## YLP motif-containing 1 (ylpm1), Danio rerio

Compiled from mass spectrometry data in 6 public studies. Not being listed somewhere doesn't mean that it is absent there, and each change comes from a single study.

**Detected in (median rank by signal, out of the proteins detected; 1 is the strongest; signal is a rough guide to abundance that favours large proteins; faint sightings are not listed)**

• sperm; rank 910 of 4700 (1 study)
• embryo; rank 2900 of 7700 (1 study)
• larva; rank 3100 of 6000 (1 study)
• PAC2 cells; rank 3300 of 6400 (1 study)
• atrium; rank 3300 of 5300 (1 study)
• larval trunk; rank 3400 of 5700 (1 study)